== Homo sapiens NEDD4-binding protein 2 (N4BP2) ==

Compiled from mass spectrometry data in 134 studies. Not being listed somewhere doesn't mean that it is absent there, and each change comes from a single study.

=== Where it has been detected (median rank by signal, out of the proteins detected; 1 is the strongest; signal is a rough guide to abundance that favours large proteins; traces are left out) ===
  SEM cells	#980 of 8100 (1 study)
  RC-K8 cells	#1600 of 7800 (1 study)
  naive pluripotent stem cells	#1300 of 4300 (1 study)
  T-ALL cells	#1800 of 7500 (1 study)
  KBM-7 cells	#2000 of 7500 (1 study)
  embryoid bodies	#1900 of 7200 (1 study)
  BT40 cells	#2000 of 4600 (1 study)
  D283 Med cells	#3100 of 9600 (1 study)
  foreskin fibroblasts	#2800 of 7200 (1 study)
  MOLT-4 cells	#2500 of 5600 (2 studies, 2100 to 2900)
  iPSC-derived neural cells	#3200 of 8300 (1 study)
  iPSC-derived cortical neurons	#2400 of 4600 (1 study)
  NALM-6 cells	#3200 of 8100 (1 study)
  NB1 cells	#3100 of 6700 (1 study)
  cancer cell lines	#3400 of 7300 (1 study)
  HEK293 Flp-In cells	#3600 of 8400 (1 study)
  Hep3B2.1-7 cells	#3200 of 6600 (1 study)
  lentoid bodies	#3800 of 8700 (1 study)
  iPSC-derived neuronal cells	#3500 of 7600 (1 study)
  JJN-3 cells	#3700 of 8400 (1 study)
  NCI-H929 cells	#3800 of 8500 (1 study)
  induced pluripotent stem cells	#3700 of 7900 (8 studies, middle half 2500 to 4500)
  Merkel cell carcinoma xenograft tumor (Homo sapiens with Mus musculus)	#4400 of 11000 (1 study)
  K562 cells	#3600 of 6900 (4 studies, 3000 to 5600)
  embryonic stem cells	#4100 of 9000 (3 studies, 3300 to 4200)
  iPSC-derived cardiomyocytes	#3500 of 6200 (3 studies, 3400 to 5400)
  Mast97 cells	#4200 of 8700 (1 study)
  differentiated neural progenitor cells	#3500 of 5900 (1 study)
  SH-SY5Y cells	#4200 of 8700 (5 studies, 4000 to 4700)
  MAST109 cells	#4300 of 8700 (1 study)
  brain organoids (Homo sapiens with Oropouche virus)	#3300 of 5200 (1 study)
  KCNR cells	#4300 of 8700 (1 study)
  cerebral organoids	#4000 of 7200 (2 studies, 3700 to 4200)
  iPSC-derived microglia	#3800 of 6500 (1 study)
  NCI-H660 cells	#4700 of 9500 (1 study)
  Huh7 cells	#4800 of 9800 (3 studies, 4200 to 5200)
  colon cancer cells	#3800 of 6100 (1 study)
  trophectoderm-like cells	#4600 of 8600 (1 study)
  TT cells	#4500 of 8100 (1 study)
  EOL-1 cells	#3800 of 5900 (1 study)
  A549 cells	#4700 of 8600 (2 studies, 4100 to 5300)
  K029A cells	#4000 of 6300 (1 study)
  OV231 cells	#4300 of 7200 (1 study)
  iPSC-derived midbrain progenitor cells	#4200 of 6700 (1 study)
  MEL202 R625G-DEG cells	#4600 of 7900 (1 study)
  induced neurons	#4600 of 8000 (2 studies, 3600 to 5600)
  induced hepatocytes	#4000 of 5900 (1 study)
  SK-MEL-28 cells	#5400 of 11000 (1 study)
  THP-1 macrophages	#4400 of 7100 (1 study)
  RKO cells	#4400 of 7100 (2 studies, 4100 to 4700)
  OVCAR-3 cells	#4500 of 7300 (1 study)
  SNU-423 cells	#4300 of 6600 (1 study)
  cortical organoids	#4100 of 6100 (1 study)
  HT-29 cells	#4300 of 6800 (1 study)
  Huh7 cells (Homo sapiens with MERS coronavirus)	#4400 of 6900 (1 study)
  placenta barrier model	#4500 of 7000 (1 study)
  lymphoma cell lines	#5200 of 9100 (1 study)
  THP-1 macrophages (Homo sapiens with Vaccinia virus)	#4600 of 7200 (1 study)
  VCaP cells	#4800 of 7100 (1 study)
  H460 cells	#4600 of 6500 (1 study)
  HEK293 cells	#5400 of 9000 (5 studies, 4100 to 6800)
  U2OS cells	#4900 of 7400 (3 studies, 4400 to 5700)
  GSC456 glioblastoma stem cells	#4800 of 7000 (1 study)
  COR-L24 cells	#5300 of 8500 (1 study)
  PANC-1 cells	#5400 of 8500 (2 studies, 5000 to 5800)
  HEK293T cells	#5200 of 8000 (4 studies, 3700 to 6600)
  NCI-H1568 cells	#5000 of 7200 (1 study)
  OV81.2 cells	#5000 of 7200 (1 study)
  A549 cells (Homo sapiens with Influenza A virus)	#5600 of 8800 (2 studies, 5300 to 5800)
  OPM-2 cells	#5500 of 8100 (1 study)
  OCI-Ly1 cells	#5500 of 7900 (1 study)
  KYSE-270 cells	#5700 of 8300 (1 study)
  HAP1 cells	#5800 of 8400 (3 studies, 3300 to 6000)
  HCT116 cells	#7200 of 11000 (1 study)
  LS180 cells	#7300 of 11000 (1 study)

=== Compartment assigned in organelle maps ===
  cytosol	NCI-H1568 cells, NCI-H2009 cells, NCI-H727 cells
  nucleus (UniProt gives cytoplasm)	U2OS cells

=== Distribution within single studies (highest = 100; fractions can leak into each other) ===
  haematopoietic and lymphoid cancer cell lines 100, bone cancer cell lines 97, soft tissue cancer cell lines 68, liver cancer cell lines 66, down to biliary tract cancer cell lines 24
  CAL-51 cells 100, SUM149PT cells 34, HCC38 cells 31, HCC1143 cells 31, down to MDA-MB-157 cells 27
  SUM185PE cells 100, HCC1599 cells 64, MDA-MB-453 cells 62, MDA-MB-231 cells 60, down to MDA-MB-468 cells 55
  induced pluripotent stem cells 100, RKO cells 43, HT-29 cells 36
  embryonic stem cells 100, embryoid bodies 90, foreskin fibroblasts 58
  CCRF-HSB-2 cells 100, KARPAS-45 cells 99, MOLT-4 cells 94, NALL-1 cells 91, down to A3 cells 35
  U2OS cells 100, HEK293T cells 72, HCT116 cells 43, RPE1 cells 36

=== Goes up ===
  EBV infection (4 days) vs uninfected [primary B cells isolated from human peripheral blood and cultured]: 2.3-fold (n=3)
  EBV infection (7 days) vs uninfected [primary B cells isolated from human peripheral blood and cultured]: 2.3-fold (n=3)
  EBV infection (14 days) vs uninfected [primary B cells isolated from human peripheral blood and cultured]: 2-fold (n=3)
  EBV infection (28 days) vs uninfected [primary B cells isolated from human peripheral blood and cultured]: 1.7-fold (n=3)
  doxycycline-induced SPG7 E409Q vs uninduced (DMSO) [human HEK cells with inducible His-tagged SPG7]: 1.7-fold (n=5)
  TIMMDC1 knockout vs wild type [human HEK293T cells]: 1.6-fold (n=3)
  MG132 (from 2 h after infection) vs no MG132, in vaccinia virus infection at 12 h [human HFFF-TERT fibroblasts]: 1.5-fold (n=3)
  induced hepatocytes vs iPSCs, both control [induced hepatocytes differentiated from human iPSCs in culture vs human induced pluripotent stem cells]: 1.6-fold (n=5)
  large cell neuroendocrine carcinoma vs adenocarcinoma [early-stage non-small cell lung cancer tumours]: 1.5-fold (n=10)
  differentiated vs undifferentiated, wild type [human SH-SY5Y neuroblastoma cells]: 2.2-fold (n=3)
  retinoic acid then retinoic acid plus TPA in 10% FBS for 6 days vs undifferentiated [human SH-SY5Y neuroblastoma cells]: quantified only in high RA/TPA d6 (n=3)
  prostratin vs untreated [human U937 promonocytic cells]: 2-fold (n=3)

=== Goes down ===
  prototypic OROV BeAn infection vs mock [brain organoids derived from human induced pluripotent stem cells]: 1.9-fold (n=3)
  novel reassortant OROV infection vs mock [brain organoids derived from human induced pluripotent stem cells]: 1.7-fold (n=3)
  cortical organoids (IDMA medium) vs undifferentiated iPSCs [10-week cortical organoids differentiated from human induced pluripotent stem cells vs human induced pluripotent stem cells (UCLiOO017-A-1 line)]: 3.2-fold (n=3)
  WEHI-092 (10 µM, 6 h) vs DMSO [human DLD-1 colorectal cancer cells]: 1.9-fold (n=5)
  WEHI-092 (6 h) vs DMSO [human DLD-1 colorectal adenocarcinoma cells]: 1.9-fold (n=5)
  gefitinib-resistant HCC827/GR vs parental HCC827 [human HCC827 lung adenocarcinoma cells]: quantified only in HCC827 parental (n=3)
  MG132 vs DMSO in cysteine-free medium [human HEK293T cells]: 1.6-fold (n=4)
  day 1 vs day 0 of neuronal differentiation [H9 human embryonic stem cells differentiating into induced neurons by NGN2 induction]: 1.4-fold (n=2)
  day 2 vs day 0 of neuronal differentiation [H9 human embryonic stem cells differentiating into induced neurons by NGN2 induction]: 2-fold (n=2)
  day 4 vs day 0 of neuronal differentiation [H9 human embryonic stem cells differentiating into induced neurons by NGN2 induction]: 1.6-fold (n=2)
  day 6 vs day 0 of neuronal differentiation [H9 human embryonic stem cells differentiating into induced neurons by NGN2 induction]: 1.6-fold (n=2); this study has 3 more such comparisons
  day 7 of neuronal induction vs undifferentiated iPSCs [human iPSC-derived cells carrying doxycycline-inducible NGN2, cultured feeder-free]: 2.7-fold (n=3)
  day 14 of neuronal induction vs undifferentiated iPSCs [human iPSC-derived cells carrying doxycycline-inducible NGN2, cultured feeder-free]: 2.2-fold (n=3)
  day 60 vs day 5 of maturation, wild type [human iPSC-derived cardiomyocytes]: 2.8-fold (n=3)
  day 60 vs day 5 of maturation, cTnC D65A mutant [human iPSC-derived cardiomyocytes]: 2.5-fold (n=3)
  day 17 of differentiation vs day 0 [human induced pluripotent stem cells differentiated into keratinocytes in culture]: 1.5-fold (n=5)
  day 3 of neuronal differentiation vs undifferentiated iPSCs [human KOLF2.1J iPSCs differentiated into neurons in culture]: 1.7-fold (n=5)
  day 7 of neuronal differentiation vs undifferentiated iPSCs [human KOLF2.1J iPSCs differentiated into neurons in culture]: 5.5-fold (n=5)
  day 10 of neuronal differentiation vs undifferentiated iPSCs [human KOLF2.1J iPSCs differentiated into neurons in culture]: 4.3-fold (n=5)
  day 14 of neuronal differentiation vs undifferentiated iPSCs [human KOLF2.1J iPSCs differentiated into neurons in culture]: 3.1-fold (n=5); this study has 2 more such comparisons
  day 3 vs day 0 of doxycycline-induced NGN3 differentiation [human NGN3-inducible iPSC-derived neurons (NGN3m line) differentiated in culture]: 2.1-fold (n=3)
  day 5 vs day 0 of doxycycline-induced NGN3 differentiation [human NGN3-inducible iPSC-derived neurons (NGN3m line) differentiated in culture]: quantified only in Day 0 (n=3)
  day 5 vs day 3 of doxycycline-induced NGN3 differentiation [human NGN3-inducible iPSC-derived neurons (NGN3m line) differentiated in culture]: quantified only in Day 3 (n=3)
  day 7 of differentiation vs day 0 iPSCs [human Ff-I01 iPSCs differentiated into hepatocyte-like cells in 2D culture]: 1.7-fold (n=3)
  day 9 of differentiation vs day 0 iPSCs [human Ff-I01 iPSCs differentiated into hepatocyte-like cells in 2D culture]: 1.6-fold (n=3)
  palbociclib (7 days) vs DMSO, in serum-containing medium [human MDA-MB-231 breast cancer cells]: 1.4-fold (n=2)
  palbociclib (7 days) vs DMSO, serum-free medium for the last 24 h [human MDA-MB-231 breast cancer cells]: 1.5-fold (n=3)
  E14 (1 µM, 18 h) vs DMSO [human MM.1S multiple myeloma cells]: 1.6-fold (n=4)
  5 uM brequinar (24 h) vs DMSO [human PaTu-8988T pancreatic cancer cells]: 1.4-fold (n=3)
  ZNF217 knockout vs wild type [human RC-K8 lymphoma cell clones]: 1.3-fold (n=4)
  CTCF degradation by IAA (48 h) vs untreated [human SEM B-cell acute lymphoblastic leukemia cells carrying an auxin-inducible degron on CTCF]: 1.4-fold (n=3)

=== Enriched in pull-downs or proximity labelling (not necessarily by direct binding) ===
  FLAG-SPSB1 pull-down vs empty vector pull-down [anti-FLAG pull-downs from human 293FT cells]: quantified only in SPSB1 bait (n=4)
  biotin labeling vs no biotin, both after bafilomycin A1 pretreatment [streptavidin pull-downs from human cells expressing miniTurbo-OPTN-GFP]: 5.6-fold (n=4)
  C-terminally FLAG-HA-tagged FAM98A pull-down vs parental cells without construct [anti-FLAG pull-downs from human HEK Flp-In T-REx 293 cells]: 2.6-fold (n=3)
  TurboID-PARP7 pull-down vs parental cells without TurboID [streptavidin pull-downs of biotinylated proteins from human HAP1 cells]: quantified only in TurboID-PARP7 (n=3)
  GFP-METTL9 pull-down vs GFP alone [GFP-Trap pull-downs from human HEK-293 T-REx Flp-In cells]: quantified only in GFP-METTL9 (n=3)
  TurboID-SCAPER pull-down vs untagged cells, both with combretastatin A4 [streptavidin pull-downs of biotinylated proteins from human Flp-In T-REx HEK293 cells]: 4.1-fold (n=2)
  HA-miniTurboID-DPP9 S730A pull-down vs cells without bait, both with thapsigargin [streptavidin pull-downs of biotinylated proteins from human HEK293 DPP9 knockout Flp-In T-REx cells]: quantified only in mTB-DPP9 S730A bait (n=2)
  BirA*-LSD1 pull-down vs BirA*-NLS [streptavidin pull-downs from human HEK293T cells transiently expressing BirA* fusion proteins]: quantified only in LSD1 bait (n=3)
  BirA*-PHF21A pull-down vs BirA*-NLS [streptavidin pull-downs from human HEK293T cells transiently expressing BirA* fusion proteins]: quantified only in PHF21A bait (n=3)
  GFP-TRIB3 pull-down vs GFP alone [anti-GFP pull-downs from human HEK293T cells transiently expressing GFP-fusion proteins]: quantified only in TRIB3 WT (n=3)
  GFP-TRIB3 N-terminal deletion pull-down vs GFP alone [anti-GFP pull-downs from human HEK293T cells transiently expressing GFP-fusion proteins]: quantified only in TRIB3 dN (n=3)
  GFP-TRIB3 C-terminal deletion pull-down vs GFP alone [anti-GFP pull-downs from human HEK293T cells transiently expressing GFP-fusion proteins]: quantified only in TRIB3 dC (n=3)
  PSMC2-BirA* pull-down vs BirA* alone [streptavidin pull-downs from human HEK293T (Flp-In T-REx 293) cells with tetracycline-induced expression of the biotin ligase BirA*, grown with biotin]: 3.7-fold (n=4)
  TRMT112-BirA* pull-down vs BirA* alone [BioID streptavidin pull-downs from human HEK293T cells]: 9.6-fold (n=5)
  TRMT112-BirA* pull-down vs eGFP-BirA* [BioID streptavidin pull-downs from human HEK293T cells]: 5.9-fold (n=5)
  AS25 monobody pull-down vs HA4 Y87A control monobody pull-down [streptavidin pull-downs with biotinylated monobodies from human K562 cell lysate]: 3.8-fold (n=3)
  MFN2 pull-down vs IgG control pull-down, in wild-type cells [anti-MFN2 immunoprecipitations from human MShef11 embryonic stem cells vs anti-IgG control immunoprecipitations from human MShef11 embryonic stem cells]: 2.4-fold (n=3)
  BirA-KINDLIN3 vs wild type, both with biotin [streptavidin pull-downs from human NB4 promyelocytic leukemia cells differentiated with ATRA for 7 days]: 43-fold (n=3)
  BirA-KINDLIN3 vs wild type, both without added biotin [streptavidin pull-downs from human NB4 promyelocytic leukemia cells differentiated with ATRA for 7 days]: 4.6-fold (n=3)
  HA-NPHP4 wild-type pull-down vs HA-GFP alone [anti-HA pull-downs from human SK-N-BE2 neuroblastoma cells expressing HA-tagged proteins]: quantified only in NPHP4 WT (n=4)
  HA-NPHP4 S862N pull-down vs HA-GFP alone [anti-HA pull-downs from human SK-N-BE2 neuroblastoma cells expressing HA-tagged proteins]: quantified only in NPHP4 S862N (n=4)
  double-stranded ISD vs single-stranded ISD DNA [nucleic acid affinity pull-downs from lysates of human THP-1 cells]: quantified only in dsISD DNA (n=3)

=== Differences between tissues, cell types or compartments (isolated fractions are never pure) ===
  nucleus vs cytosol, resting cells [Homo sapiens CD4+ T cells]: 2.7-fold lower (n=3)
  membrane/organelle fraction vs cytosol, resting cells [Homo sapiens CD4+ T cells]: 2-fold lower (n=3)
  fibroblasts vs iPSCs [Homo sapiens]: 1.9-fold lower (n=3)
  foreskin fibroblasts vs H9 embryonic stem cells [Homo sapiens]: 1.7-fold lower (n=3)
  foreskin fibroblasts vs HS980 embryonic stem cells [Homo sapiens]: 1.7-fold lower (n=3)
  HT-29 cells vs iPSCs [Homo sapiens]: 2.7-fold lower (n=3)
  nucleus vs whole cell input [human neural stem cells]: 1.8-fold lower (n=4)
  nucleus vs cytosol [human neural stem cells]: 1.9-fold lower (n=4)
  RKO cells vs iPSCs [Homo sapiens]: 2.3-fold lower (n=3)

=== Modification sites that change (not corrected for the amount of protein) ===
  K1440 acetylation (Q86UW6): MS-275 (3 µM, 24 h) vs untreated [human HAP1 cells]: 1.3-fold lower (n=3)
  K1440 acetylation (Q86UW6): HDAC3 knockout with catalytically inactive HDAC3 vs wild type [human HAP1 cells]: 1.4-fold higher (n=3)
  K809 acetylation (Q86UW6): HDAC3 knockout with catalytically inactive HDAC3 vs wild type [human HAP1 cells]: 1.6-fold higher (n=3)
  K817 acetylation (Q86UW6): MS-275 (3 µM, 24 h) vs untreated [human HAP1 cells]: 1.4-fold lower (n=3)
  K817 acetylation (Q86UW6): HDAC3 knockout with catalytically inactive HDAC3 vs wild type [human HAP1 cells]: 1.5-fold higher (n=3)
  K826 acetylation (Q86UW6): HDAC3 knockout with catalytically inactive HDAC3 vs wild type [human HAP1 cells]: 1.8-fold higher (n=3)
  K867 acetylation (Q86UW6): MS-275 (3 µM, 24 h) vs untreated [human HAP1 cells]: 1.5-fold lower (n=3)
  K867 acetylation (Q86UW6): HDAC3 knockout with catalytically inactive HDAC3 vs wild type [human HAP1 cells]: 1.7-fold higher (n=3)
  S1325 phosphorylation (Q86UW6): vvDD-IL2 vaccinia virus infection vs mock [human PANC-1 pancreatic carcinoma cells]: 1.6-fold lower (n=4)
  S616 phosphorylation (Q86UW6): advanced heart failure vs non-failing control [left ventricle myocardium of adult humans]: 3.6-fold lower (n=8)
  S750 phosphorylation (Q86UW6): 10% serum (10 min) vs untreated [human HaCaT cells]: 54-fold lower (n=4)
  S751 phosphorylation (Q86UW6): cisplatin for 24 h vs untreated, V5-CT45 cells [human OVCAR5 ovarian cancer cells]: 2.3-fold lower (n=4)
  S832 phosphorylation (Q86UW6): 10% serum (10 min) vs untreated [human BT-474 cells]: 13-fold lower (n=4)
  S832 phosphorylation (Q86UW6): 10% serum (10 min) vs untreated [human DLD-1 cells]: 7.5-fold lower (n=4)
  S832 phosphorylation (Q86UW6): 10% serum (10 min) vs untreated [human ML-1 cells]: 2.1-fold lower (n=4)
  T1473 phosphorylation (Q86UW6): 10% serum (10 min) vs untreated [human DLD-1 cells]: 5.8-fold higher (n=4)
  Y652 phosphotyrosine (Q86UW6): pirtobrutinib vs DMSO in wild-type BTK cells [human TMD8 lymphoma cells expressing BTK]: 1.5-fold lower (n=2)
  Y652 phosphotyrosine (Q86UW6): pirtobrutinib vs DMSO in BTK L528W cells [human TMD8 lymphoma cells expressing BTK]: 3.3-fold lower (n=3)